# tyrS Tyrosine--tRNA ligase in Rhizobium favelukesii

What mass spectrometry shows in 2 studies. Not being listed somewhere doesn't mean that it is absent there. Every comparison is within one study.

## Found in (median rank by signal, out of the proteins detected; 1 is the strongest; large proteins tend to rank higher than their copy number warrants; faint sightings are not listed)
- cultured cells  no. 490 of 3300 (1 study)

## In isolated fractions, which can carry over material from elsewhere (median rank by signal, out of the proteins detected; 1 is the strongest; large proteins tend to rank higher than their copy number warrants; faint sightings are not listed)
- cultured cells, membranes  no. 210 of 2800 (1 study)
- cultured cells, cytosol  no. 340 of 1800 (1 study)